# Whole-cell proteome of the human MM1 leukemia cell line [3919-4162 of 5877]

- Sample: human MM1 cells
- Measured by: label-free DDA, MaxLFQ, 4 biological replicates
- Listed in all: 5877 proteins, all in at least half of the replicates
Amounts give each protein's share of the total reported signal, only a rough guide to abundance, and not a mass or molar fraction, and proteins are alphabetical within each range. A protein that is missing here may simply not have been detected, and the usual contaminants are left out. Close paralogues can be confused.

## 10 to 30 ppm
AACS (Acetoacetyl-CoA synthetase); ABCC4 (ATP-binding cassette sub-family C member 4); ACAP1 (Arf-GAP with coiled-coil, ANK repeat and PH domain-containing protein 1); ADGRL2 (Adhesion G protein-coupled receptor L2); AFTPH (Aftiphilin); ALG6 (Dolichyl pyrophosphate Man9GlcNAc2 alpha-1,3-glucosyltransferase); ALKBH5 (RNA demethylase ALKBH5); ANAPC4 (Anaphase-promoting complex subunit 4); ARAP3 (Arf-GAP with Rho-GAP domain, ANK repeat and PH domain-containing protein 3); ARFIP2 (Arfaptin-2); ARHGAP9 (Rho GTPase-activating protein 9); ARMCX3 (Armadillo repeat-containing X-linked protein 3); ASCC1 (Activating signal cointegrator 1 complex subunit 1); ATP8B4 (Probable phospholipid-transporting ATPase IM); BAZ2A (Bromodomain adjacent to zinc finger domain protein 2A); BDH1 (D-beta-hydroxybutyrate dehydrogenase, mitochondrial); BORCS7 (BLOC-1-related complex subunit 7); BPHL (Serine hydrolase BPHL); BRD7 (Bromodomain-containing protein 7); BRPF1 (Peregrin); BUB1 (Mitotic checkpoint serine/threonine-protein kinase BUB1); BUD13 (BUD13 homolog); CALCOCO2 (Calcium-binding and coiled-coil domain-containing protein 2).
CC2D1B (Coiled-coil and C2 domain-containing protein 1B); CCNL1 (Cyclin-L1); CDK8 (Cyclin-dependent kinase 8); CDS2 (Phosphatidate cytidylyltransferase 2); CEP85 (Centrosomal protein of 85 kDa); CETN2 (Centrin-2); CFAP20 (Cilia- and flagella-associated protein 20); CIAO2B (Cytosolic iron-sulfur assembly component 2B); CLYBL (Citramalyl-CoA lyase, mitochondrial); CMC1 (COX assembly mitochondrial protein homolog); CMTR1 (Cap-specific mRNA (nucleoside-2'-O-)-methyltransferase 1); COA3 (Cytochrome c oxidase assembly factor 3 homolog, mitochondrial); COG6 (Conserved oligomeric Golgi complex subunit 6); COG7 (Conserved oligomeric Golgi complex subunit 7); COPS7A (COP9 signalosome complex subunit 7a); CYB5R4 (Cytochrome b5 reductase 4); DCP1B (mRNA-decapping enzyme 1B); DDX31 (ATP-dependent DNA helicase DDX31); DECR2 (Peroxisomal 2,4-dienoyl-CoA reductase [(3E)-enoyl-CoA-producing]); DNAJA4 (DnaJ homolog subfamily A member 4); DNAJC21 (DnaJ homolog subfamily C member 21); DOK2 (Docking protein 2); DOP1A (Protein DOP1A).
DPEP3 (Dipeptidase 3); DYM (Dymeclin); ECE2 (Endothelin-converting enzyme 2); EEF2K (Eukaryotic elongation factor 2 kinase); EHBP1L1 (EH domain-binding protein 1-like protein 1); EIF1AD (Probable RNA-binding protein EIF1AD); EIF4EBP2 (Eukaryotic translation initiation factor 4E-binding protein 2); EMC3 (ER membrane protein complex subunit 3); ENDOD1 (Endonuclease domain-containing 1 protein); ENG (Endoglin); ERAL1 (GTPase Era, mitochondrial); ERC1 (ELKS/Rab6-interacting/CAST family member 1); ERCC3 (General transcription and DNA repair factor IIH helicase/translocase subunit XPB); ERG28 (Ergosterol biosynthetic protein 28 homolog); FAM20B (Glycosaminoglycan xylosylkinase); FKBP11 (Peptidyl-prolyl cis-trans isomerase FKBP11); FMR1 (Fragile X messenger ribonucleoprotein 1); FOSL2 (Fos-related antigen 2); GBP2 (Guanylate-binding protein 2); GEMIN2 (Gem-associated protein 2); GFI1 (Zinc finger protein Gfi-1); GNG10/DNAJC25 (Guanine nucleotide-binding protein G(I)/G(S)/G(O) subunit gamma-10); GSE1 (Genetic suppressor element 1).
GTF3A (Transcription factor IIIA); HAUS1 (HAUS augmin-like complex subunit 1); HAUS6 (HAUS augmin-like complex subunit 6); HAX1 (HCLS1-associated protein X-1); HCK (Tyrosine-protein kinase HCK); HPDL (4-hydroxyphenylpyruvate dioxygenase-like protein); HS1BP3 (HCLS1-binding protein 3); HS2ST1 (Heparan sulfate 2-O-sulfotransferase 1); INCENP (Inner centromere protein); INO80 (Chromatin-remodeling ATPase INO80); INTS11 (Integrator complex subunit 11); JAK1 (Tyrosine-protein kinase JAK1); JMJD6 (Bifunctional arginine demethylase and lysyl-hydroxylase JMJD6); KATNA1 (Katanin p60 ATPase-containing subunit A1); KLC4 (Kinesin light chain 4); KLHL6 (Kelch-like protein 6); L2HGDH (L-2-hydroxyglutarate dehydrogenase, mitochondrial); LGALS8 (Galectin-8); LMAN2L (VIP36-like protein); LRP1 (Prolow-density lipoprotein receptor-related protein 1); LRRC58 (Leucine-rich repeat-containing protein 58); LRWD1 (Leucine-rich repeat and WD repeat-containing protein 1); MAP2K4 (Dual specificity mitogen-activated protein kinase kinase 4).
MAP4K1 (Mitogen-activated protein kinase kinase kinase kinase 1); MARS2 (Methionine--tRNA ligase, mitochondrial); MBD1 (Methyl-CpG-binding domain protein 1); MCRIP1 (Mapk-regulated corepressor-interacting protein 1); ME1 (NADP-dependent malic enzyme); MED16 (Mediator of RNA polymerase II transcription subunit 16); MIDEAS (Mitotic deacetylase-associated SANT domain protein); MIS18BP1 (Mis18-binding protein 1); MKKS (Alternative protein MKKS); MKLN1 (Muskelin); MLST8 (Target of rapamycin complex subunit LST8); MNAT1 (CDK-activating kinase assembly factor MAT1); MRM1 (rRNA methyltransferase 1, mitochondrial); MRPL16 (Large ribosomal subunit protein uL16m); MRPL18 (Large ribosomal subunit protein uL18m); MRPL22 (Large ribosomal subunit protein uL22m); MRPL24 (Large ribosomal subunit protein uL24m); MRPL28 (Large ribosomal subunit protein bL28m); MRPS10 (Small ribosomal subunit protein uS10m); MRPS11 (Small ribosomal subunit protein uS11m); MT-ND4 (NADH-ubiquinone oxidoreductase chain 4); MTMR12 (Myotubularin-related protein 12); MYLK (Myosin light chain kinase, smooth muscle).
MYO1E (Unconventional myosin-Ie); NAA20 (N-alpha-acetyltransferase 20); NADSYN1 (Glutamine-dependent NAD(+) synthetase); NAT1 (Arylamine N-acetyltransferase 1); NCAM1 (Neural cell adhesion molecule 1); NDUFA3 (NADH dehydrogenase [ubiquinone] 1 alpha subcomplex subunit 3); NDUFAF7 (Protein arginine methyltransferase NDUFAF7, mitochondrial); NDUFB8 (NADH dehydrogenase [ubiquinone] 1 beta subcomplex subunit 8, mitochondrial); NFKBIB (NF-kappa-B inhibitor beta); NHSL2 (NHS-like protein 2); NOP10 (H/ACA ribonucleoprotein complex subunit 3); NPEPL1 (Probable aminopeptidase NPEPL1); NSMCE1 (Non-structural maintenance of chromosomes element 1 homolog); NUDT19 (Acyl-coenzyme A diphosphatase NUDT19); NUDT4 (Diphosphoinositol polyphosphate phosphohydrolase 2); OTULINL (Inactive ubiquitin thioesterase OTULINL); PAG1 (Phosphoprotein associated with glycosphingolipid-enriched microdomains 1); PARL (Presenilin-associated rhomboid-like protein, mitochondrial); PATZ1 (POZ-, AT hook-, and zinc finger-containing protein 1); PAXBP1 (PAX3- and PAX7-binding protein 1); PHAX (Phosphorylated adapter RNA export protein); PHF14 (PHD finger protein 14); PI4KB (Phosphatidylinositol 4-kinase beta).
PIEZO1 (Piezo-type mechanosensitive ion channel component 1); PIK3C2A (Phosphatidylinositol 4-phosphate 3-kinase C2 domain-containing subunit alpha); PIKFYVE (1-phosphatidylinositol 3-phosphate 5-kinase); PLEKHA2 (Pleckstrin homology domain-containing family A member 2); PNISR (Arginine/serine-rich protein PNISR); PNKD (Probable thioesterase PNKD); PNPLA6 (Patatin-like phospholipase domain-containing protein 6); PPP1CC (Serine/threonine-protein phosphatase PP1-gamma catalytic subunit); PRKAB1 (5'-AMP-activated protein kinase subunit beta-1); PRKAR2B (cAMP-dependent protein kinase type II-beta regulatory subunit); PTPRA (Receptor-type tyrosine-protein phosphatase alpha); PURB (Transcriptional regulator protein Pur-beta); PXMP2 (Peroxisomal membrane protein 2); Q6ZSR9 (Uncharacterized protein FLJ45252); QPCTL (Glutaminyl-peptide cyclotransferase-like protein); QTRT2 (Queuine tRNA-ribosyltransferase accessory subunit 2); R3HDM1 (R3H domain-containing protein 1); RAB31 (Ras-related protein Rab-31); RABGAP1L (Rab GTPase-activating protein 1-like); RABGGTB (Geranylgeranyl transferase type-2 subunit beta); RAD18 (E3 ubiquitin-protein ligase RAD18); RB1CC1 (RB1-inducible coiled-coil protein 1); RBCK1 (RanBP-type and C3HC4-type zinc finger-containing protein 1).
RBPJ (Recombining binding protein suppressor of hairless); RCOR3 (REST corepressor 3); REEP4 (Receptor expression-enhancing protein 4); RFK (Riboflavin kinase); RFX1 (MHC class II regulatory factor RFX1); RHOF (Rho-related GTP-binding protein RhoF); RINT1 (RAD50-interacting protein 1); RIOK1 (Serine/threonine-protein kinase RIO1); RMND5A (E3 ubiquitin-protein transferase RMND5A); RNASEL (2-5A-dependent ribonuclease); RNF213 (E3 ubiquitin-protein ligase RNF213); RPP38 (Ribonuclease P protein subunit p38); RRAGA/RRAGB (Ras-related GTP-binding protein A); RSRC2 (Arginine/serine-rich coiled-coil protein 2); RXRB (Retinoic acid receptor RXR-beta); SAP30 (Histone deacetylase complex subunit SAP30); SCARB1 (Scavenger receptor class B member 1); SCFD2 (Sec1 family domain-containing protein 2); SDHC (Succinate dehydrogenase cytochrome b560 subunit, mitochondrial); SEMA4A (Semaphorin-4A); SEPTIN9 (Septin-9); SETD1A (Histone-lysine N-methyltransferase SETD1A); SGK3 (Serine/threonine-protein kinase Sgk3).
SH3BP5L (SH3 domain-binding protein 5-like); SHKBP1 (SH3KBP1-binding protein 1); SHOC2 (Leucine-rich repeat protein SHOC-2); SIL1 (Nucleotide exchange factor SIL1); SLU7 (Pre-mRNA-splicing factor SLU7); SMARCAD1 (SWI/SNF-related matrix-associated actin-dependent regulator of chromatin subfamily A containing DEAD/H box 1); SMARCD1 (SWI/SNF-related matrix-associated actin-dependent regulator of chromatin subfamily D member 1); SMIM11 (Small integral membrane protein 11); SMIM12 (Small integral membrane protein 12); SP3 (Transcription factor Sp3); SPAST (Spastin); SPECC1L (Cytospin-A); STK11IP (Serine/threonine-protein kinase 11-interacting protein); STRN3 (Striatin-3); SYNJ2BP (Synaptojanin-2-binding protein); SYVN1 (E3 ubiquitin-protein ligase synoviolin); TAF4 (Transcription initiation factor TFIID subunit 4); TARBP2 (RISC-loading complex subunit TARBP2); TBC1D2 (TBC1 domain family member 2A); TBC1D2B (TBC1 domain family member 2B); TCF20 (Transcription factor 20); TGS1 (Trimethylguanosine synthase); TIMM23/TIMM23B (Mitochondrial import inner membrane translocase subunit Tim23).
TIMM29 (Mitochondrial import inner membrane translocase subunit Tim29); TMEM161A (Transmembrane protein 161A); TMEM165 (Putative divalent cation/proton antiporter TMEM165); TMEM70 (Transmembrane protein 70, mitochondrial); TMPPE (Transmembrane protein with metallophosphoesterase domain); TMUB1 (Transmembrane and ubiquitin-like domain-containing protein 1); TRADD (Tumor necrosis factor receptor type 1-associated DEATH domain protein); TRAPPC4 (Trafficking protein particle complex subunit 4); TRIM22 (E3 ubiquitin-protein ligase TRIM22); TRIM26 (Tripartite motif-containing protein 26); TRMT61B (tRNA (adenine(58)-N(1))-methyltransferase, mitochondrial); TTC17 (Tetratricopeptide repeat protein 17); TTC9C (Tetratricopeptide repeat protein 9C); TXNL4A (Thioredoxin-like protein 4A); TYK2 (Non-receptor tyrosine-protein kinase TYK2); UBAC1 (Ubiquitin-associated domain-containing protein 1); UBE2T (Ubiquitin-conjugating enzyme E2 T); UBFD1 (Ubiquitin domain-containing protein UBFD1); UBR2 (E3 ubiquitin-protein ligase UBR2); UBXN6 (UBX domain-containing protein 6); UQCC1 (Ubiquinol-cytochrome c reductase complex assembly factor 1); USE1 (Vesicle transport protein USE1); USP16 (Ubiquitin carboxyl-terminal hydrolase 16).
USP3 (Ubiquitin carboxyl-terminal hydrolase 3); USP34 (Ubiquitin carboxyl-terminal hydrolase 34); USP36 (Ubiquitin carboxyl-terminal hydrolase 36); VPS41 (Vacuolar protein sorting-associated protein 41 homolog); VPS45 (Vacuolar protein sorting-associated protein 45); WDR4 (tRNA (guanine-N(7)-)-methyltransferase non-catalytic subunit WDR4); WNK1 (Serine/threonine-protein kinase WNK1); YEATS4 (YEATS domain-containing protein 4); ZBTB11 (Zinc finger and BTB domain-containing protein 11); ZHX2 (Zinc fingers and homeoboxes protein 2); ZNF146 (Zinc finger protein OZF); ZNF22 (Zinc finger protein 22); ZNF330 (Zinc finger protein 330); ZNF521 (Zinc finger protein 521).